Title: APZ42_019059, Glutathione synthetase, Daphnia magna [A0A0P5PBR6]

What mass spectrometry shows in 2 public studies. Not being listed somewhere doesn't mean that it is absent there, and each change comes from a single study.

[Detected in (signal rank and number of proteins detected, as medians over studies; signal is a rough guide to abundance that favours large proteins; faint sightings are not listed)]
* gut — #740 of 5000 (1 study)
* whole organism — #540 of 2300 (1 study)
* whole body — #1100 of 4400 (1 study)